Sus scrofa LOC100623656 – Sulfotransferase

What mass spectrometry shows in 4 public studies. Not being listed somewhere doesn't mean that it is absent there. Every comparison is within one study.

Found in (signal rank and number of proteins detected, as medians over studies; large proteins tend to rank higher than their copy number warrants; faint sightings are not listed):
liver; rank 400 of 5600 (1 study)
artery; rank 540 of 2100 (1 study)
lung; rank 1200 of 4600 (1 study)
endometrium; rank 2300 of 5100 (1 study)